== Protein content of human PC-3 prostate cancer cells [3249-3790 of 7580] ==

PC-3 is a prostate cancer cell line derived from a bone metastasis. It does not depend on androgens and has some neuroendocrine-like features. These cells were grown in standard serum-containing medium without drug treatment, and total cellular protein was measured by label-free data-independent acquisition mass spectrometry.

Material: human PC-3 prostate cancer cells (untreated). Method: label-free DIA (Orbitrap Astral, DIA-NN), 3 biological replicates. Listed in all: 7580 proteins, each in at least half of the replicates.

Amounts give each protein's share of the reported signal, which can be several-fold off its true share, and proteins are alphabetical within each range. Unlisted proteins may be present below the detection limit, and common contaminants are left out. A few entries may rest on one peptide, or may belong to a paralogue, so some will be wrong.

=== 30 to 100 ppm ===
A0A5C2GXG0, IG c1442_light_IGLV2-14_IGLJ3
AAGAB, Alpha- and gamma-adaptin-binding protein p34
AAMDC, Mth938 domain-containing protein
AARSD1, Alanyl-tRNA editing protein Aarsd1
ABCC1, Multidrug resistance-associated protein 1
ABT1, Activator of basal transcription 1
ACAD8, Isobutyryl-CoA dehydrogenase, mitochondrial
ACP6, Lysophosphatidic acid phosphatase type 6
ACSF2, Medium-chain acyl-CoA ligase ACSF2, mitochondrial
ACSL1/ACSL5, Long-chain-fatty-acid--CoA ligase 1
ACTBL2, Beta-actin-like protein 2
ACTR1B, Beta-centractin
ADGB, Androglobin
ADPGK, ADP-dependent glucokinase
AFG1L, AFG1-like ATPase
AGTRAP, Type-1 angiotensin II receptor-associated protein
AIP, peptidylprolyl isomerase
AJUBA, LIM domain-containing protein ajuba
AKR1C3/AKR1C2/AKR1C1, Aldo-keto reductase family 1 member C3
ALG13, UDP-N-acetylglucosamine transferase subunit ALG13
ALG5, Dolichyl-phosphate beta-glucosyltransferase
ALG9, Alpha-1,2-mannosyltransferase ALG9
ANAPC7, Anaphase-promoting complex subunit 7
ANKHD1, Ankyrin repeat and KH domain-containing protein 1
ANKLE2, Ankyrin repeat and LEM domain-containing protein 2
ANTXR1, Anthrax toxin receptor 1
ARHGEF2, Rho guanine nucleotide exchange factor 2
ARID1B, AT-rich interactive domain-containing protein 1B
ARID2, AT-rich interactive domain-containing protein 2
ARIH1, E3 ubiquitin-protein ligase ARIH1
ARIH2, E3 ubiquitin-protein ligase ARIH2
ASCC3, Activating signal cointegrator 1 complex subunit 3
ASF1B, Histone chaperone ASF1B
ATAD3B/ATAD3C, ATPase family AAA domain-containing protein 3B
ATF1, Cyclic AMP-dependent transcription factor ATF-1
ATG2B, Autophagy-related protein 2 homolog B
ATG5, Autophagy protein 5
ATG9A, Autophagy-related protein 9A
ATP11C, Phospholipid-transporting ATPase IG
ATP1A3, Sodium/potassium-transporting ATPase subunit alpha-3
ATP2B4, Plasma membrane calcium-transporting ATPase 4
ATRAID, All-trans retinoic acid-induced differentiation factor
ATXN2L, Ataxin 2 like
ATXN3, Ataxin-3
B3KNG6, Calumenin
B4E2P4, cDNA FLJ58474, highly similar to Xaa-Pro aminopeptidase 1
B4GAT1, Beta-1,4-glucuronyltransferase 1
B7Z8Y3, Double-stranded RNA-specific adenosine deaminase
BAG5, BAG family molecular chaperone regulator 5
BAIAP2, BAR/IMD domain-containing adapter protein 2
BAIAP2L1, BAR/IMD domain-containing adapter protein 2-like 1
BCAM, Basal cell adhesion molecule
BCAS3, BCAS3 microtubule associated cell migration factor
BCL9L, B-cell CLL/lymphoma 9-like protein
BORCS5, BLOC-1-related complex subunit 5
BORCS8, BLOC-1-related complex subunit 8
BPIFB1, BPI fold-containing family B member 1
BRAT1, Integrator complex assembly factor BRAT1
BRD3, Bromodomain-containing protein 3
BRD7, Bromodomain-containing protein 7
BSDC1, BSD domain-containing protein 1
C12orf57, Protein C10
C17orf75, Protein Njmu-R1
C9orf40, Uncharacterized protein C9orf40
CARD19, Caspase recruitment domain-containing protein 19
CASP2, Caspase-2
CASP7, Caspase-7
CBL, E3 ubiquitin-protein ligase CBL
CBR3, Carbonyl reductase [NADPH] 3
CCDC12, Coiled-coil domain-containing protein 12
CCNY, Cyclin-Y
CCS, Copper chaperone for superoxide dismutase
CCZ1/CCZ1B, Vacuolar fusion protein CCZ1 homolog
CDC34, Ubiquitin-conjugating enzyme E2 R1
CDC40, Pre-mRNA-processing factor 17
CDK5, Cyclin-dependent kinase 5
CENPB, Major centromere autoantigen B
CERS6, Ceramide synthase 6
CGGBP1, CGG triplet repeat-binding protein 1
CGREF1, Cell growth regulator with EF hand domain protein 1
CHAC2, Glutathione-specific gamma-glutamylcyclotransferase 2
CHAMP1, Chromosome alignment-maintaining phosphoprotein 1
CHD1L, Chromodomain-helicase-DNA-binding protein 1-like
CHMP3, Charged multivesicular body protein 3
CHMP7, Charged multivesicular body protein 7
CIC, Protein capicua homolog
CIP2A, Protein CIP2A
CKB, Creatine kinase B-type
CLASP1, CLIP-associating protein 1
CLDND1, Claudin domain-containing protein 1
CLIC2, Chloride intracellular channel protein 2
COG5, Conserved oligomeric Golgi complex subunit 5
COMMD2, COMM domain-containing protein 2
COMTD1, Catechol O-methyltransferase domain-containing protein 1
COPRS, Coordinator of PRMT5 and differentiation stimulator
COX15, Heme A synthase COX15
COX18, Cytochrome c oxidase assembly protein COX18, mitochondrial
COX19, Cytochrome c oxidase assembly protein COX19
CRELD2, Protein disulfide isomerase CRELD2
CSNK1G2/CSNK1G1/CSNK1G3, Casein kinase I isoform gamma-2
CSRP2, Cysteine and glycine-rich protein 2
CTPS2, CTP synthase 2
CTSA, Lysosomal protective protein
CTSZ, Cathepsin Z
CTTNBP2NL, CTTNBP2 N-terminal-like protein
CWC22, Pre-mRNA-splicing factor CWC22 homolog
CWC27, Spliceosome-associated protein CWC27 homolog
CXADR, Coxsackievirus and adenovirus receptor
DAPK3, Death-associated protein kinase 3
DBNL, Drebrin-like protein
DDX10, Probable ATP-dependent RNA helicase DDX10
DDX20, Probable ATP-dependent RNA helicase DDX20
DDX28, Probable ATP-dependent RNA helicase DDX28
DDX51, ATP-dependent RNA helicase DDX51
DDX52, Probable ATP-dependent RNA helicase DDX52
DDX56, Probable ATP-dependent RNA helicase DDX56
DHX16, Pre-mRNA-splicing factor ATP-dependent RNA helicase DHX16
DHX38, Pre-mRNA-splicing factor ATP-dependent RNA helicase PRP16
DKFZp686M0430, Uncharacterized protein DKFZp686M0430
DLGAP4, Disks large-associated protein 4
DNAAF5, Dynein axonemal assembly factor 5
DNAJB6/DNAJB2/DNAJB8, DnaJ homolog subfamily B member 6
DNAJC1, DnaJ homolog subfamily C member 1
DNAJC12, DnaJ homolog subfamily C member 12
DNAJC16, DnaJ homolog subfamily C member 16
DOK1, Docking protein 1
DPY19L1, Dpy-19 like C-mannosyltransferase 1
DUS2, tRNA-dihydrouridine(20) synthase [NAD(P)+]-like
DYNLT1, Dynein light chain Tctex-type 1
EARS2, Nondiscriminating glutamyl-tRNA synthetase EARS2, mitochondrial
ECHDC1, Ethylmalonyl-CoA decarboxylase
ECSIT, Evolutionarily conserved signaling intermediate in Toll pathway, mitochondrial
EHMT1, Histone-lysine N-methyltransferase EHMT1
EIF2D, Eukaryotic translation initiation factor 2D
EML1, Echinoderm microtubule-associated protein-like 1
ENDOD1, Endonuclease domain-containing 1 protein
ENG, Endoglin
ENGASE, Cytosolic endo-beta-N-acetylglucosaminidase
ERCC1, DNA excision repair protein ERCC-1
ETFDH, Electron transfer flavoprotein-ubiquinone oxidoreductase, mitochondrial
ETHE1, Persulfide dioxygenase ETHE1, mitochondrial
ETNK1, Ethanolamine kinase 1
EXOC8, Exocyst complex component 8
EXOSC2, Exosome complex component RRP4
EXOSC9, Exosome complex component RRP45
FAM219A, Protein FAM219A
FAM32A, Protein FAM32A
FAM91A1, Protein FAM91A1
FAR1, Fatty acyl-CoA reductase 1
FASTKD2, FAST kinase domain-containing protein 2, mitochondrial
FBXO22, F-box only protein 22
FDX1, Adrenodoxin, mitochondrial
FECH, Ferrochelatase, mitochondrial
FIBP, Acidic fibroblast growth factor intracellular-binding protein
FLII, FLII actin remodeling protein
FLNB, Filamin B
FLOT1, Flotillin-1
FN1, Fibronectin
FNBP4, Formin-binding protein 4
FOXP1, Forkhead box protein P1
FPGS, Folylpolyglutamate synthase, mitochondrial
FRMPD3, FERM and PDZ domain-containing protein 3
FSTL1, Follistatin-related protein 1
FUT11, GDP-fucose protein O-fucosyltransferase 4
FUT8, Alpha-(1,6)-fucosyltransferase
GALK2, N-acetylgalactosamine kinase
GALNT1/GALNT13, Polypeptide N-acetylgalactosaminyltransferase 1
GALNT6, Polypeptide N-acetylgalactosaminyltransferase 6
GAMT, Guanidinoacetate N-methyltransferase
GAN, Gigaxonin
GCA, Grancalcin
GCFC2, Intron Large complex component GCFC2
GGA1, ADP-ribosylation factor-binding protein GGA1
GINS2, DNA replication complex GINS protein PSF2
GINS3, DNA replication complex GINS protein PSF3
GLTP, Glycolipid transfer protein
GMPPB, Mannose-1-phosphate guanylyltransferase catalytic subunit beta
GNA11, Guanine nucleotide-binding protein subunit alpha-11
GNL2, Nucleolar GTP-binding protein 2
GNPAT, Dihydroxyacetone phosphate acyltransferase
GOLGA1, Golgin subfamily A member 1
GOLGA4, Golgin subfamily A member 4
GOLGA5, Golgin subfamily A member 5
GOLGA7/GOLGA7B, Golgin subfamily A member 7
GOSR1, Golgi SNAP receptor complex member 1
GPAA1, GPI-anchor transamidase component GPAA1
GPKOW, G-patch domain and KOW motifs-containing protein
GPR107, Protein GPR107
GPRC5C, G-protein coupled receptor family C group 5 member C
GSDMD, Gasdermin-D
GTF2A1, Transcription initiation factor IIA subunit 1
GTF3C1, General transcription factor 3C polypeptide 1
GTF3C3, General transcription factor 3C polypeptide 3
GTPBP1, GTP-binding protein 1
GTPBP3, GTPBP3 protein
GYS1, Glycogen [starch] synthase, muscle
HDHD3, Haloacid dehalogenase-like hydrolase domain-containing protein 3
HEATR1, HEAT repeat-containing protein 1
HEXB, Beta-hexosaminidase
HGFAC, Hepatocyte growth factor activator serine protease
HLA-G, HLA class I histocompatibility antigen, alpha chain G
HNRNPM, Heterogeneous nuclear ribonucleoprotein M
HOMER3, Homer protein homolog 3
HSD17B2, 17-beta-hydroxysteroid dehydrogenase type 2
HSDL1, Inactive hydroxysteroid dehydrogenase-like protein 1
HSPA13, Heat shock 70 kDa protein 13
IFIT3, Interferon-induced protein with tetratricopeptide repeats 3
IFT27, Intraflagellar transport protein 27 homolog
IMPACT, Protein IMPACT
INIP, SOSS complex subunit C
INTS10, Integrator complex subunit 10
INTS5, Integrator complex subunit 5
IRGQ, Immunity-related GTPase family Q protein
ITCH, E3 ubiquitin-protein ligase Itchy homolog
ITGA5, Integrin alpha-5
JUND, Transcription factor JunD
KCNK9, Potassium channel subfamily K member 9
KDM2A, Lysine-specific demethylase 2A
KDM3B, Lysine-specific demethylase 3B
KDR, Vascular endothelial growth factor receptor 2
KEAP1, Kelch-like ECH-associated protein 1
KIAA1143, Uncharacterized protein KIAA1143
KIF16B, Kinesin-like protein KIF16B
KLC4, Kinesin light chain 4
KNTC1, Kinetochore-associated protein 1
LEMD2, LEM domain-containing protein 2
LEMD3, Inner nuclear membrane protein Man1
LENG8, Leukocyte receptor cluster member 8
LEO1, RNA polymerase-associated protein LEO1
LGALSL, Galectin-related protein
LIG1, DNA ligase 1
LIMD1, LIM domain-containing protein 1
LPXN, Leupaxin
LRRC8D, Volume-regulated anion channel subunit LRRC8D
LRWD1, Leucine-rich repeat and WD repeat-containing protein 1
LSAMP, Limbic system-associated membrane protein
LSM14B, LSM family member 14B
LTN1, E3 ubiquitin-protein ligase listerin
MAD1L1, Mitotic spindle assembly checkpoint protein MAD1
MAK16, Protein MAK16 homolog
MAN2B1, Lysosomal alpha-mannosidase
MAP2K4, Dual specificity mitogen-activated protein kinase kinase 4
MAP3K4, Mitogen-activated protein kinase kinase kinase 4
MAP4K4, Mitogen-activated protein kinase kinase kinase kinase 4
MAP7D1, MAP7 domain-containing protein 1
MARCHF5, E3 ubiquitin-protein ligase MARCHF5
MARK2, Serine/threonine-protein kinase MARK2
MARK3, MAP/microtubule affinity-regulating kinase 3
MAZ, Myc-associated zinc finger protein
MB21D2, Nucleotidyltransferase MB21D2
MCRIP1, Mapk-regulated corepressor-interacting protein 1
MDC1, Mediator of DNA damage checkpoint protein 1
MDP1, Magnesium-dependent phosphatase 1
MED1, Mediator of RNA polymerase II transcription subunit 1
MED18, Mediator of RNA polymerase II transcription subunit 18
METTL2B/METTL2A, tRNA N(3)-cytidine methyltransferase METTL2B
MFF, Mitochondrial fission factor
MFN2, Mitofusin-2
MGLL, Monoglyceride lipase
MGME1, Mitochondrial genome maintenance exonuclease 1
Mgu, Uroporphyrinogen-III synthase
MKRN2, E3 ubiquitin-protein ligase makorin-2
MMS19, MMS19 nucleotide excision repair protein homolog
MMUT, Methylmalonyl-CoA mutase, mitochondrial
MOCS2, Molybdopterin synthase catalytic subunit
MOV10, Helicase MOV-10
MPC2, Mitochondrial pyruvate carrier 2
MPRIP, Myosin phosphatase Rho-interacting protein
MPV17L2, Mpv17-like protein 2
MRGBP, MRG/MORF4L-binding protein
MRPL34, Large ribosomal subunit protein bL34m
MRPL35, Large ribosomal subunit protein bL35m
MRPL51, Large ribosomal subunit protein mL51
MRPL54, Large ribosomal subunit protein mL54
MRPS21, Small ribosomal subunit protein bS21m
MT-ATP6, ATP synthase F(0) complex subunit a
MT-ND1, NADH-ubiquinone oxidoreductase chain 1
MT-ND2, NADH-ubiquinone oxidoreductase chain 2
MTA1, Metastasis-associated protein MTA1
MTO1, 5-taurinomethyluridine-[tRNA] synthase subunit MTO1, mitochondrial
MVB12A, Multivesicular body subunit 12A
MVK, Mevalonate kinase
MYO1E, Unconventional myosin-Ie
MYO6, Unconventional myosin-VI
NAA20, N-alpha-acetyltransferase 20
NAT1, Arylamine N-acetyltransferase 1
NBDY, Negative regulator of P-body association
NCDN, Neurochondrin
NCOA2, Nuclear receptor coactivator 2
NCOA3, Nuclear receptor coactivator 3
NDUFV3, NADH dehydrogenase [ubiquinone] flavoprotein 3, mitochondrial
NEGR1, Neuronal growth regulator 1
NELFE, Negative elongation factor E
NEU1, Sialidase-1
NFATC2IP, NFATC2-interacting protein
NFIA, Nuclear factor 1 A-type
NFIB, Nuclear factor 1 B-type
NME3, Nucleoside diphosphate kinase 3
NNT, NAD(P) transhydrogenase, mitochondrial
NOL8, Nucleolar protein 8
NOP14, Nucleolar protein 14
NPR1/NPR2, Atrial natriuretic peptide receptor 1
NR2F6/NR2F1/NR2F2, Nuclear receptor subfamily 2 group F member 6
NRBP1, Nuclear receptor-binding protein
NRM, Nurim
NSMCE4A, Non-structural maintenance of chromosomes element 4 homolog A
NT5C3A, Cytosolic 5'-nucleotidase 3A
NUBP2, Cytosolic Fe-S cluster assembly factor NUBP2
NUDT3, Diphosphoinositol polyphosphate phosphohydrolase 1
NUDT9, ADP-ribose pyrophosphatase, mitochondrial
NUFIP2, FMR1-interacting protein NUFIP2
NUMBL, Numb-like protein
NUP188, Nucleoporin NUP188
NUP62, Nuclear pore glycoprotein p62
NVL, Nuclear valosin-containing protein-like
OAS3, 2'-5'-oligoadenylate synthase 3
ORC2, Origin recognition complex subunit 2
OTULINL, Inactive ubiquitin thioesterase OTULINL
PACSIN3, Protein kinase C and casein kinase substrate in neurons protein 3
PARVB, Beta-parvin
PAWR, PRKC apoptosis WT1 regulator protein
PCCB, Propionyl-CoA carboxylase beta chain, mitochondrial
PCYOX1L, Prenylcysteine oxidase 1-like
PDPK1, 3-phosphoinositide-dependent protein kinase 1
PDPR, Pyruvate dehydrogenase phosphatase regulatory subunit, mitochondrial
PDRG1, p53 and DNA damage-regulated protein 1
PET100, Protein PET100 homolog, mitochondrial
PEX11B, Peroxisomal membrane protein 11B
PGM2L1, Glucose 1,6-bisphosphate synthase
PHKA1, Phosphorylase b kinase regulatory subunit alpha, skeletal muscle isoform
PI4K2A, Phosphatidylinositol 4-kinase type 2-alpha
PIGK, GPI-anchor transamidase
PIGU, GPI-anchor transamidase component PIGU
PINX1, PIN2/TERF1-interacting telomerase inhibitor 1
PIP4P1, Type 1 phosphatidylinositol 4,5-bisphosphate 4-phosphatase
PIP5K1C/PIP5K1A/PIPSL, Phosphatidylinositol 4-phosphate 5-kinase type-1 gamma
PISD, Phosphatidylserine decarboxylase proenzyme, mitochondrial
PKP3, Plakophilin-3
PLCB3, 1-phosphatidylinositol 4,5-bisphosphate phosphodiesterase beta-3
PLXNB2, Plexin-B2
PNPLA6, Patatin-like phospholipase domain-containing protein 6
POF1B, Protein POF1B
POFUT2, GDP-fucose protein O-fucosyltransferase 2
POGLUT3, Protein O-glucosyltransferase 3
POLR2F, DNA-directed RNA polymerases I, II, and III subunit RPABC2
POLR3C, DNA-directed RNA polymerase III subunit RPC3
POLR3E, DNA-directed RNA polymerase III subunit RPC5
POLR3K, DNA-directed RNA polymerase III subunit RPC10
POM121C/POM121/POM121B, Nuclear envelope pore membrane protein POM 121C
PPFIBP1/PPFIBP2, Liprin-beta-1
PPL, Periplakin
PPP1R9B, Neurabin-2
PPP2R5A, Serine/threonine-protein phosphatase 2A 56 kDa regulatory subunit alpha isoform
PREPL, Prolyl endopeptidase-like
PRIM1, DNA primase small subunit
PRIM2, DNA primase large subunit
PRKACB, cAMP-dependent protein kinase catalytic subunit beta
PRKRA, Interferon-inducible double-stranded RNA-dependent protein kinase activator A
PTCD1, Pentatricopeptide repeat-containing protein 1, mitochondrial
PTDSS2, Phosphatidylserine synthase 2
PTER, N-acetyltaurine hydrolase
PTGR3, Prostaglandin reductase 3
PTK2, Focal adhesion kinase 1
PTP4A1, Protein tyrosine phosphatase type IVA 1
PTPN2, Tyrosine-protein phosphatase non-receptor type 2
PTPRF/PTPRD, Receptor-type tyrosine-protein phosphatase F
PXMP2, Peroxisomal membrane protein 2
PYCR3, Pyrroline-5-carboxylate reductase 3
Q5U0L9, Homer protein homolog 3
Q96GD7, CSDA protein
RAB11FIP1, Rab11 family-interacting protein 1
RAB23, Ras-related protein Rab-23
RAB2B, Ras-related protein Rab-2B
RAB3GAP2, Rab3 GTPase-activating protein non-catalytic subunit
RABIF, Guanine nucleotide exchange factor MSS4
RAI1, Retinoic acid-induced protein 1
RALGAPA1, Ral GTPase activating protein catalytic subunit alpha 1
RASA1, Ras GTPase-activating protein 1
RBBP5, Retinoblastoma-binding protein 5
RBBP9, Serine hydrolase RBBP9
RBFA, Putative ribosome-binding factor A, mitochondrial
RBIS, Ribosomal biogenesis factor
RBM7, RNA-binding protein 7
RCL1, RNA 3'-terminal phosphate cyclase-like protein
RCOR3, REST corepressor 3
RELCH, RAB11-binding protein RELCH
REPS1, RalBP1-associated Eps domain-containing protein 1
RGPD3/RGPD4, RanBP2-like and GRIP domain-containing protein 3
RHOF, Rho-related GTP-binding protein RhoF
RIC8B, Chaperone Ric-8B
RIPK1, Receptor-interacting serine/threonine-protein kinase 1
RLIG1, RNA ligase 1
RNASEH1, Ribonuclease H1
RNF181, E3 ubiquitin-protein ligase RNF181
RNF2, E3 ubiquitin-protein ligase RING2
RNF20, E3 ubiquitin-protein ligase BRE1A
RNF213, E3 ubiquitin-protein ligase RNF213
RNF40, E3 ubiquitin-protein ligase BRE1B
ROCK2, Rho-associated protein kinase 2
RPL37, Large ribosomal subunit protein eL37
RPP38, Ribonuclease P protein subunit p38
RPS6KB1, Ribosomal protein S6 kinase beta-1
RRAS2, Ras-related protein R-Ras2
RRP7A, Ribosomal RNA-processing protein 7 homolog A
SCAF8, SR-related and CTD-associated factor 8
SDF2L1, Stromal cell-derived factor 2-like protein 1
SDSL, Serine dehydratase-like
SEC24A, Protein transport protein Sec24A
SEC62, Translocation protein SEC62
SELENOF, Selenoprotein F
SELENOH, Selenoprotein H
SELENOS, Selenoprotein S
SEPHS2, Selenide, water dikinase 2
SEPTIN5, Septin-5
SH3PXD2B, SH3 and PX domain-containing protein 2B
SIRT1, NAD-dependent protein deacetylase sirtuin-1
SLAIN2, SLAIN motif-containing protein 2
SLC35A1, CMP-sialic acid transporter
SLC39A10, Zinc transporter ZIP10
SLC49A4, Solute carrier family 49 member 4
SLC4A2, Anion exchange protein 2
SLC52A2, Solute carrier family 52, riboflavin transporter, member 2
SLC7A1, High affinity cationic amino acid transporter 1
SLC7A6, Y+L amino acid transporter 2
SLC9A7, Sodium/hydrogen exchanger 7
SLMAP, Sarcolemmal membrane-associated protein
SLX9, Ribosome biogenesis protein SLX9 homolog
SMAGP, Small cell adhesion glycoprotein
SMC5, Structural maintenance of chromosomes protein 5
SNRNP35, U11/U12 small nuclear ribonucleoprotein 35 kDa protein
SNX15, Sorting nexin-15
SNX5, Sorting nexin-5
SP3, Transcription factor Sp3
SPARC, SPARC
SPATS2, Spermatogenesis-associated serine-rich protein 2
SPIN1, Spindlin-1
SPRY4, Protein sprouty homolog 4
SPTY2D1, Protein SPT2 homolog
SRPK2, SRSF protein kinase 2
SRPRA, Signal recognition particle receptor subunit alpha
STAM, Signal transducing adapter molecule 1
STAMBP, STAM-binding protein
STEAP3, Metalloreductase STEAP3
STK38, Serine/threonine-protein kinase 38
STRIP1, Striatin-interacting protein 1
STRN, Striatin
STXBP1, Syntaxin-binding protein 1
STXBP3, Syntaxin-binding protein 3
SUMF1, Formylglycine-generating enzyme
SUN1, SUN domain-containing protein 1
SWAP70, Switch-associated protein 70
SYMPK, Symplekin
SYNJ2, Synaptojanin-2
SZRD1, SUZ RNA-binding domain-containing
TACC1, Transforming acidic coiled-coil-containing protein 1
TAF12, Transcription initiation factor TFIID subunit 12
TAMM41, Phosphatidate cytidylyltransferase, mitochondrial
TAPBP, Tapasin
TBC1D10B, TBC1 domain family member 10B
TBC1D13, TBC1 domain family member 13
TBCC, Tubulin-specific chaperone C
TBL2, Transducin beta-like protein 2
TDP2, Tyrosyl-DNA phosphodiesterase 2
THNSL1, Threonine synthase-like 1
THUMPD3, tRNA (guanine(6)-N(2))-methyltransferase THUMP3
TIGAR, Fructose-2,6-bisphosphatase TIGAR
TIMM10B, Mitochondrial import inner membrane translocase subunit Tim10 B
TIMM17B, Mitochondrial import inner membrane translocase subunit Tim17-B
TJAP1, Tight junction-associated protein 1
TLE1/TLE2/TLE3/…, Transducin-like enhancer protein 1
TLE3, TLE family member 3, transcriptional corepressor
TM9SF1, Transmembrane 9 superfamily member 1
TMEM160, Transmembrane protein 160
TMEM161A, Transmembrane protein 161A
TMEM167A, Protein kish-A
TMEM209, Transmembrane protein 209
TMEM214, Transmembrane protein 214
TOM1L1, TOM1-like protein 1
TOP1MT, DNA topoisomerase I, mitochondrial
TOP2A, DNA topoisomerase 2-alpha
TOR1B, Torsin-1B
TPD52L1, Tumor protein D53
TPRN, Taperin
TPX2, Targeting protein for Xklp2
TRAPPC1, Trafficking protein particle complex subunit 1
TRAPPC2L, Trafficking protein particle complex subunit 2-like protein
TRIM26, Tripartite motif-containing protein 26
TRIM33, E3 ubiquitin-protein ligase TRIM33
TRIM47, E3 ubiquitin-protein ligase TRIM47
TRIM56, E3 ubiquitin-protein ligase TRIM56
TRIP10, Cdc42-interacting protein 4
TRIP6, Thyroid receptor-interacting protein 6
TSEN34, tRNA-splicing endonuclease subunit Sen34
TTI2, TELO2-interacting protein 2
TUSC2, Tumor suppressor candidate 2
TXNL4B, Thioredoxin-like protein 4B
TXNRD2, Thioredoxin reductase 2, mitochondrial
TYSND1, Peroxisomal leader peptide-processing protease
UBA5, Ubiquitin-like modifier-activating enzyme 5
UBAC1, Ubiquitin-associated domain-containing protein 1
UBE2B, Ubiquitin-conjugating enzyme E2 B
UBR2, E3 ubiquitin-protein ligase UBR2
UQCC4, Ubiquinol-cytochrome c reductase complex assembly factor 4
URB1, Nucleolar pre-ribosomal-associated protein 1
URB2, Unhealthy ribosome biogenesis protein 2 homolog
URI1, Unconventional prefoldin RPB5 interactor 1
USE1, Vesicle transport protein USE1
USP11, Ubiquitin carboxyl-terminal hydrolase 11
USP13, Ubiquitin carboxyl-terminal hydrolase 13
USP8, Ubiquitin carboxyl-terminal hydrolase 8
UXS1, UDP-glucuronic acid decarboxylase 1
VCPIP1, Deubiquitinating protein VCPIP1
VMA12, Vacuolar ATPase assembly protein VMA12
VMP1, Vacuole membrane protein 1
VPS18, Vacuolar protein sorting-associated protein 18 homolog
VPS26B, Vacuolar protein sorting-associated protein 26B
VPS28, Vacuolar protein sorting-associated protein 28 homolog
VPS51, Vacuolar protein sorting-associated protein 51 homolog
VPS53, Vacuolar protein sorting-associated protein 53 homolog
VPS72, Vacuolar protein sorting-associated protein 72 homolog
VTI1A, Vesicle transport through interaction with t-SNAREs homolog 1A
WAPL, Wings apart-like protein homolog
WASHC4, WASH complex subunit 4
WASHC5, WASH complex subunit 5
WDR26, WD repeat-containing protein 26
WDR4, tRNA (guanine-N(7)-)-methyltransferase non-catalytic subunit WDR4
WDR44, WD repeat-containing protein 44
WDR5, WD repeat-containing protein 5
WDR70, WD repeat-containing protein 70
WIZ, Protein Wiz
WLS, Protein wntless homolog
WNK1, Serine/threonine-protein kinase WNK1
XRCC1, DNA repair protein XRCC1
XRN1, 5'-3' exoribonuclease 1
YBEY, Endoribonuclease YbeY
YIF1B, Protein YIF1B
ZCCHC24, Zinc finger CCHC domain-containing protein 24
ZCCHC8, Zinc finger CCHC domain-containing protein 8
ZCRB1, Zinc finger CCHC-type and RNA-binding motif-containing protein 1
ZDHHC5, Palmitoyltransferase ZDHHC5
ZNF195, Zinc finger protein 195
ZNHIT6, Box C/D snoRNA protein 1